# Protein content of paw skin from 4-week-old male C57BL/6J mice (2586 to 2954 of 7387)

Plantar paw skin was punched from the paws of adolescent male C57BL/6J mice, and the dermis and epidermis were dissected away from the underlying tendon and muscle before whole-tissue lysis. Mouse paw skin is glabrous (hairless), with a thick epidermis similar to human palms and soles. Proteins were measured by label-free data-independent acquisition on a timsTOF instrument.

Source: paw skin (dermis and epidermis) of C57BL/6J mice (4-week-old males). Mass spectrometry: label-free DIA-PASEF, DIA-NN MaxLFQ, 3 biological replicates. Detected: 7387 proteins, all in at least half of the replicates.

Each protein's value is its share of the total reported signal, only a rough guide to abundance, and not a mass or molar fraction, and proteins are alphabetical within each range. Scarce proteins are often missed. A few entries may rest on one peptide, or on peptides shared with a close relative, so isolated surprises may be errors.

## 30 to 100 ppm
Gene,Protein
Aarsd1,Alanyl-tRNA editing protein Aarsd1
Abcf3,ATP-binding cassette sub-family F member 3
Abhd11,sn-1-specific diacylglycerol lipase ABHD11
Abraxas2,BRISC complex subunit Abraxas 2
Acad11,Acyl-CoA dehydrogenase family member 11
Ago1/Ago2,Protein argonaute-1
Aimp2,Aminoacyl tRNA synthase complex-interacting multifunctional protein 2
Akap8,A-kinase anchor protein 8
Aldh1l1,Cytosolic 10-formyltetrahydrofolate dehydrogenase
Alox5,Polyunsaturated fatty acid 5-lipoxygenase
Apip,Methylthioribulose-1-phosphate dehydratase
Apob,Apolipoprotein B-100
Apoc3,Apolipoprotein C-III
Arap1,"Arf-GAP with Rho-GAP domain, ANK repeat and PH domain-containing protein 1"
Arfgap3,ADP-ribosylation factor GTPase-activating protein 3
Arfgef1/Arfgef2,Brefeldin A-inhibited guanine nucleotide-exchange protein 1
Arfip2,Arfaptin-2
Arhgef10l,Rho guanine nucleotide exchange factor 10-like protein
Arrb1,Beta-arrestin-1
Asf1a,Histone chaperone ASF1A
Atp1a2/Atp1a3,Sodium/potassium-transporting ATPase subunit alpha-2
Bcl7c,B-cell CLL/lymphoma 7 protein family member C
Bin1,Myc box-dependent-interacting protein 1
Bola2,BolA-like protein 2
C4b,Complement C4-B
C8a,Complement component C8 alpha chain
C8b,Complement component C8 beta chain
Ca1,Carbonic anhydrase 1
Carmil1,F-actin-uncapping protein LRRC16A
Cask,Peripheral plasma membrane protein CASK
Cc2d1b,Coiled-coil and C2 domain-containing protein 1B
Ccdc124,Coiled-coil domain-containing protein 124
Ccdc25,Coiled-coil domain-containing protein 25
Ccdc80,Coiled-coil domain-containing protein 80
Cd2bp2,CD2 antigen cytoplasmic tail-binding protein 2
Cd68,Macrosialin
Cdc16,Cell division cycle protein 16 homolog
Cdk5rap3,CDK5 regulatory subunit-associated protein 3
Cdk6,Cyclin-dependent kinase 6
Celf1,CUGBP Elav-like family member 1
Cep170b,Centrosomal protein of 170 kDa protein B
Cfdp1,Craniofacial development protein 1
Chchd6,MICOS complex subunit Mic25
Clasp1,CLIP-associating protein 1
Cldn1,Claudin-1
Clns1a,Methylosome subunit pICln
Clptm1,Putative lipid scramblase CLPTM1
Cmas,N-acylneuraminate cytidylyltransferase
Cnot3,CCR4-NOT transcription complex subunit 3
Commd2,COMM domain-containing protein 2
Cops8,COP9 signalosome complex subunit 8
Cpox,"Oxygen-dependent coproporphyrinogen-III oxidase, mitochondrial"
Cpsf4,Cleavage and polyadenylation specificity factor subunit 4
Cstf3,Cleavage stimulation factor subunit 3
Cutc,Copper homeostasis protein cutC homolog
Cybc1,Cytochrome b-245 chaperone 1
Cyp3a13,Cytochrome P450 3A13
Cyp4b1,Cytochrome P450 4B1
Dcaf8,DDB1- and CUL4-associated factor 8
Dcakd,Dephospho-CoA kinase domain-containing protein
Dennd10,DENN domain-containing protein 10
Dennd4c,DENN domain-containing protein 4C
Dgat2,Diacylglycerol O-acyltransferase 2
Dhx30,ATP-dependent RNA helicase DHX30
Dnaja3,"DnaJ homolog subfamily A member 3, mitochondrial"
Dnajc1,DnaJ homolog subfamily C member 1
Dnajc2,DnaJ homolog subfamily C member 2
Dnajc5,DnaJ homolog subfamily C member 5
Dnm3,Dynamin-3
Dnph1,5-hydroxymethyl-dUMP N-hydrolase
Dock1,Dedicator of cytokinesis protein 1
Dock11/Dock9,Dedicator of cytokinesis protein 11
Dpf2,Zinc finger protein ubi-d4
Dtymk,Thymidylate kinase
Ece1,Endothelin-converting enzyme 1
Eef2k,Eukaryotic elongation factor 2 kinase
Efemp1,EGF-containing fibulin-like extracellular matrix protein 1
Eif2b2,Translation initiation factor eIF2B subunit beta
Elmo1/Elmo2,Engulfment and cell motility protein 1
Elovl7,Very long chain fatty acid elongase 7
Elp1,Elongator complex protein 1
Elp2,Elongator complex protein 2
Emilin1,EMILIN-1
Eml4,Echinoderm microtubule-associated protein-like 4
Eno3,Beta-enolase
Eps15l1,Epidermal growth factor receptor substrate 15-like 1
Erap1,Endoplasmic reticulum aminopeptidase 1
Erh,Enhancer of rudimentary homolog
Ethe1,"Persulfide dioxygenase ETHE1, mitochondrial"
Exoc2,Exocyst complex component 2
Exosc10,Exosome complex component 10
Fa2h,Fatty acid 2-hydroxylase
Fbxl4,F-box/LRR-repeat protein 4
Fhip2a,FHF complex subunit HOOK interacting protein 2A
Fhl3,Four and a half LIM domains protein 3
Fkbp7,Peptidyl-prolyl cis-trans isomerase FKBP7
Fkbp8,Peptidyl-prolyl cis-trans isomerase FKBP8
Flot2,Flotillin-2
Fntb,Protein farnesyltransferase subunit beta
Galk2,N-acetylgalactosamine kinase
Galnt2,Polypeptide N-acetylgalactosaminyltransferase 2
Gapvd1,GTPase-activating protein and VPS9 domain-containing protein 1
Gatad2b,Transcriptional repressor p66-beta
Get4,Golgi to ER traffic protein 4 homolog
Gga1,ADP-ribosylation factor-binding protein GGA1
Gk,Glycerol kinase
Gmds,"GDP-mannose 4,6 dehydratase"
Gmpr/Gmpr2,GMP reductase 1
Gpx8,Probable glutathione peroxidase 8
Gstz1,Maleylacetoacetate isomerase
H2-Q9,"H-2 class I histocompatibility antigen, Q9 alpha chain"
Hcls1,Hematopoietic lineage cell-specific protein
Hint2,Adenosine 5'-monophosphoramidase HINT2
Hip1/Hip1r,Huntingtin-interacting protein 1
Hmga1,High mobility group protein HMG-I/HMG-Y
Hmgcl,"Hydroxymethylglutaryl-CoA lyase, mitochondrial"
Hsd3b6,3 beta-hydroxysteroid dehydrogenase/Delta 5-->4-isomerase type 6
Hspa12b,Heat shock 70 kDa protein 12B
Htra3,Serine protease HTRA3
Ica,
Iffo2,Intermediate filament family orphan 2
Ighm,Immunoglobulin heavy constant mu
Igsf8,Immunoglobulin superfamily member 8
Il1rap,Interleukin-1 receptor accessory protein
Inpp1,Inositol polyphosphate 1-phosphatase
Itgb2,Integrin beta-2
Itpr1/Itpr2/Itpr3,"Inositol 1,4,5-trisphosphate-gated calcium channel ITPR1"
Itprid2,Protein ITPRID2
Jagn1,Protein jagunal homolog 1
Keap1,Kelch-like ECH-associated protein 1
Kit/Mapk1/Mapk3/…,Mast/stem cell growth factor receptor Kit
Klc2,Kinesin light chain 2
Kyat3,Kynurenine--oxoglutarate transaminase 3
Lactb,"Serine beta-lactamase-like protein LACTB, mitochondrial"
Lamtor2,Ragulator complex protein LAMTOR2
Lhpp,Phospholysine phosphohistidine inorganic pyrophosphate phosphatase
Lmcd1,LIM and cysteine-rich domains protein 1
Lnpk,Endoplasmic reticulum junction formation protein lunapark
Lsm2,U6 snRNA-associated Sm-like protein LSm2
Lyplal1,Lysophospholipase-like protein 1
Mad2l1,Mitotic spindle assembly checkpoint protein MAD2A
Man2a1,Alpha-mannosidase 2
Map2k3,Dual specificity mitogen-activated protein kinase kinase 3
Map2k6,Dual specificity mitogen-activated protein kinase kinase 6
Mapre3,Microtubule-associated protein RP/EB family member 3
Mccc2,"Methylcrotonoyl-CoA carboxylase beta chain, mitochondrial"
Mecr,"Enoyl-[acyl-carrier-protein] reductase, mitochondrial"
Mfap2,Microfibrillar-associated protein 2
Mia3,Transport and Golgi organization protein 1 homolog
Mmgt1,ER membrane protein complex subunit 5
Mob2,MOB kinase activator 2
Mospd2,Motile sperm domain-containing protein 2
Mrc2,C-type mannose receptor 2
Mrpl45,Large ribosomal subunit protein mL45
Msh2,DNA mismatch repair protein Msh2
Msh6,DNA mismatch repair protein Msh6
Mug2,Murinoglobulin-2
Myo1d,Unconventional myosin-Id
Naprt,Nicotinate phosphoribosyltransferase
Nat10,RNA cytidine acetyltransferase
Ndufb6,NADH dehydrogenase [ubiquinone] 1 beta subcomplex subunit 6
Nefh,Neurofilament heavy polypeptide
Nemf,Ribosome quality control complex subunit NEMF
Nfic,Nuclear factor 1 C-type
Nfkbia,NF-kappa-B inhibitor alpha
Nhlrc2,NHL repeat-containing protein 2
Nipsnap3b,Protein NipSnap homolog 3B
Nisch,Nischarin
Nme3,Nucleoside diphosphate kinase 3
Nob1,RNA-binding protein NOB1
Npepl1,Probable aminopeptidase NPEPL1
Nras,GTPase NRas
Nudt14,Uridine diphosphate glucose pyrophosphatase NUDT14
Numbl,Numb-like protein
Nup107,Nuclear pore complex protein Nup107
Nup133,Nuclear pore complex protein Nup133
Nup214,Nuclear pore complex protein Nup214
Nup54,Nuclear pore complex protein Nup54
Nup88,Nuclear pore complex protein Nup88
Ormdl2/Ormdl3,ORM1-like protein 2
Osgep,tRNA N6-adenosine threonylcarbamoyltransferase
Ovca2,Esterase OVCA2
Pafah1b2,Platelet-activating factor acetylhydrolase IB subunit alpha2
Papss2,Bifunctional 3'-phosphoadenosine 5'-phosphosulfate synthase 2
Pdcl3,Phosducin-like protein 3
Pdpr,"Pyruvate dehydrogenase phosphatase regulatory subunit, mitochondrial"
Pds5a,Sister chromatid cohesion protein PDS5 homolog A
Pecam1,Platelet endothelial cell adhesion molecule
Pelp1,"Proline-, glutamic acid- and leucine-rich protein 1"
Pex3,Peroxisomal biogenesis factor 3
Pfkfb2/Pfkfb4,"6-phosphofructo-2-kinase/fructose-2,6-bisphosphatase 2"
Pfkm,"ATP-dependent 6-phosphofructokinase, muscle type"
Pgam2,Phosphoglycerate mutase 2
Pgm2l1,"Glucose 1,6-bisphosphate synthase"
Pigs,GPI-anchor transamidase component PIGS
Pik3ap1,Phosphoinositide 3-kinase adapter protein 1
Pithd1,PITH domain-containing protein 1
Pla2g4e,Cytosolic phospholipase A2 epsilon
Plcg1,"1-phosphatidylinositol 4,5-bisphosphate phosphodiesterase gamma-1"
Plod1,"Procollagen-lysine,2-oxoglutarate 5-dioxygenase 1"
Plvap,Plasmalemma vesicle-associated protein
Pnkp,Bifunctional polynucleotide phosphatase/kinase
Pnn,Pinin
Pnpo,Pyridoxine-5'-phosphate oxidase
Pofut1,GDP-fucose protein O-fucosyltransferase 1
Polb,DNA polymerase beta
Pole3,DNA polymerase epsilon subunit 3
Polr1c,DNA-directed RNA polymerases I and III subunit RPAC1
Polr2a,DNA-directed RNA polymerase II subunit RPB1
Polr2b,DNA-directed RNA polymerase II subunit RPB2
Polr2h,"DNA-directed RNA polymerases I, II, and III subunit RPABC3"
Ppfibp1/Ppfibp2,Liprin-beta-1
Ppme1,Protein phosphatase methylesterase 1
Ppp1r18,Phostensin
Ppp1r2,Protein phosphatase inhibitor 2
Ppp2r1b,Serine/threonine-protein phosphatase 2A 65 kDa regulatory subunit A beta isoform
Ppp6c,Serine/threonine-protein phosphatase 6 catalytic subunit
Ppp6r3,Serine/threonine-protein phosphatase 6 regulatory subunit 3
Prkra,Interferon-inducible double-stranded RNA-dependent protein kinase activator A
Pter,N-acetyltaurine hydrolase
Ptp4a1/Ptp4a2,Protein tyrosine phosphatase type IVA 1
Ptprf,Receptor-type tyrosine-protein phosphatase F
Ptrh2,"Peptidyl-tRNA hydrolase 2, mitochondrial"
Pum3,Pumilio homolog 3
Pycr1/Pycr2,"Pyrroline-5-carboxylate reductase 1, mitochondrial"
Rab38,Ras-related protein Rab-38
Rabgef1,Rab5 GDP/GTP exchange factor
Rabggta,Geranylgeranyl transferase type-2 subunit alpha
Rabggtb,Geranylgeranyl transferase type-2 subunit beta
Rabif,Guanine nucleotide exchange factor MSS4
Radx,RPA-related protein RADX
Ralb,Ras-related protein Ral-B
Rap1b,Ras-related protein Rap-1b
Rdh14,Retinol dehydrogenase 14
Rela,Transcription factor p65
Rhob,Rho-related GTP-binding protein RhoB
Rhot1,Mitochondrial Rho GTPase 1
Rnf187,E3 ubiquitin-protein ligase RNF187
Rock2,Rho-associated protein kinase 2
Rpa3,Replication protein A 14 kDa subunit
Rpp30,Ribonuclease P protein subunit p30
Rps6ka2/Tlk1/Tlk2,Ribosomal protein S6 kinase alpha-2
Rragc/Rragd,Ras-related GTP-binding protein C
Sart1,U4/U6.U5 tri-snRNP-associated protein 1
Scamp3,Secretory carrier-associated membrane protein 3
Scyl1,N-terminal kinase-like protein
Sdc1,Syndecan-1
Sec14l2,SEC14-like protein 2
Sec16a,Protein transport protein Sec16A
Sec62,Translocation protein SEC62
Selenot,Thioredoxin reductase-like selenoprotein T
Sephs1,"Selenide, water dikinase 1"
Sgcb,Beta-sarcoglycan
Sgcd,Delta-sarcoglycan
Sh2d4a,SH2 domain-containing protein 4A
Sh3pxd2a/Sh3pxd2b,SH3 and PX domain-containing protein 2A
Sh3yl1,SH3 domain-containing YSC84-like protein 1
Shoc1,Protein shortage in chiasmata 1 ortholog
Sin3a,Paired amphipathic helix protein Sin3a
Sirpa,Tyrosine-protein phosphatase non-receptor type substrate 1
Slain2,SLAIN motif-containing protein 2
Slc25a10,Mitochondrial dicarboxylate carrier
Slc29a1,Equilibrative nucleoside transporter 1
Slc7a5,Large neutral amino acids transporter small subunit 1
Slmap,Sarcolemmal membrane-associated protein
Smad4,Mothers against decapentaplegic homolog 4
Sort1,Sortilin
Sos1/Sos2,Son of sevenless homolog 1
Spg21,Maspardin
Sptb/Sptbn1,"Spectrin beta chain, erythrocytic"
Sqor,"Sulfide:quinone oxidoreductase, mitochondrial"
Srpra,Signal recognition particle receptor subunit alpha
Srrm1,Serine/arginine repetitive matrix protein 1
Ssu72,RNA polymerase II subunit A C-terminal domain phosphatase SSU72
Stag2,Cohesin subunit SA-2
Stam,Signal transducing adapter molecule 1
Stard5,StAR-related lipid transfer protein 5
Stat1,Signal transducer and activator of transcription 1
Steap4,Metalloreductase STEAP4
Stk26,Serine/threonine-protein kinase 26
Stk3/Stk4,Serine/threonine-protein kinase 3
Stk38,Serine/threonine-protein kinase 38
Strip1,Striatin-interacting protein 1
Stx8,Syntaxin-8
Suox,"Sulfite oxidase, mitochondrial"
Tacc1,Transforming acidic coiled-coil-containing protein 1
Tfap2a/Tfap2b/Tfap2c/…,Transcription factor AP-2-alpha
Tfrc,Transferrin receptor protein 1
Thumpd3,tRNA (guanine(6)-N(2))-methyltransferase THUMP3
Tinagl1,Tubulointerstitial nephritis antigen-like
Tln2,Talin-2
Tmem19,Transmembrane protein 19
Tmem45a,Transmembrane protein 45A
Tmtc3,Protein O-mannosyl-transferase TMTC3
Tmx2,Thioredoxin-related transmembrane protein 2
Tnc,Tenascin
Tp63,Tumor protein 63
Tpp1,Tripeptidyl-peptidase 1
Trim32,E3 ubiquitin-protein ligase TRIM32
Trip12,E3 ubiquitin-protein ligase TRIP12
Trmt5,tRNA (guanine(37)-N(1))-methyltransferase
Trmt61a,tRNA (adenine(58)-N(1))-methyltransferase catalytic subunit TRMT61A
Tspo,Translocator protein
Ttc39b,Tetratricopeptide repeat protein 39B
Txlna,Alpha-taxilin
Txnl4a,Thioredoxin-like protein 4A
Ubac2,Ubiquitin-associated domain-containing protein 2
Ube2g1,Ubiquitin-conjugating enzyme E2 G1
Ubn2,Ubinuclein-2
Ubxn4,UBX domain-containing protein 4
Uevld,Ubiquitin-conjugating enzyme E2 variant 3
Urod,Uroporphyrinogen decarboxylase
Vps45,Vacuolar protein sorting-associated protein 45
Vps53,Vacuolar protein sorting-associated protein 53 homolog
Vrk2,Serine/threonine-protein kinase VRK2
Vti1b,Vesicle transport through interaction with t-SNAREs homolog 1B
Wasl,Actin nucleation-promoting factor WASL
Wdr18,WD repeat-containing protein 18
Wdr5,WD repeat-containing protein 5
Xrcc5,X-ray repair cross-complementing protein 5
Yipf4,Protein YIPF4
Zfand6,AN1-type zinc finger protein 6
Znf385a,Zinc finger protein 385A
Zpr1,Zinc finger protein ZPR1

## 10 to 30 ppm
Gene name,Protein
Afg3l2,Mitochondrial inner membrane m-AAA protease component AFG3L2
Babam1,BRISC and BRCA1-A complex member 1
Bicdl2,BICD family-like cargo adapter 2
Cbx5,Chromobox protein homolog 5
Ctbp2,C-terminal-binding protein 2
Dclk1,Serine/threonine-protein kinase DCLK1
Dnajc11,DnaJ homolog subfamily C member 11
Ephb6,Ephrin type-B receptor 6
Eps15,Epidermal growth factor receptor substrate 15
Exosc6,Exosome complex component MTR3
Fam162a,Protein FAM162A
Fuca1,Tissue alpha-L-fucosidase
Glb1,Beta-galactosidase
Gm11992,Uncharacterized protein C7orf57 homolog
Hspa12a/Hspa12b,Heat shock 70 kDa protein 12A
Kpna2,Importin subunit alpha-1
Lclat1,Lysocardiolipin acyltransferase 1
Med12,Mediator of RNA polymerase II transcription subunit 12
Mpc1,Mitochondrial pyruvate carrier 1
Mrpl9,Large ribosomal subunit protein bL9m
Ncbp3,Nuclear cap-binding protein subunit 3
Ndrg3,Protein NDRG3
Nlrp10,"NACHT, LRR and PYD domains-containing protein 10"
Nop10,H/ACA ribonucleoprotein complex subunit 3
Nqo2,Ribosyldihydronicotinamide dehydrogenase [quinone]
Pcca,"Propionyl-CoA carboxylase alpha chain, mitochondrial"
Pon3,Serum paraoxonase/lactonase 3
Ppp4r3a/Ppp4r3b,Serine/threonine-protein phosphatase 4 regulatory subunit 3A
Pqbp1,Polyglutamine-binding protein 1
Rab11fip1,Rab11 family-interacting protein 1
Rab11fip5,Rab11 family-interacting protein 5
Rabl6,Rab-like protein 6
Scgb2b20,Secretoglobin family 2B member 20
Sdf2,Stromal cell-derived factor 2
Selenoh,Selenoprotein H
Snx21,Sorting nexin-21
Stag1/Stag2,Cohesin subunit SA-1
Syap1,Synapse-associated protein 1
Tgm5,Protein-glutamine gamma-glutamyltransferase 5
Tor1aip2,
Trip10,Cdc42-interacting protein 4
Usp39,Ubiquitin carboxyl-terminal hydrolase 39
Vps11,Vacuolar protein sorting-associated protein 11 homolog
Wls,Protein wntless homolog
Znf326,DBIRD complex subunit ZNF326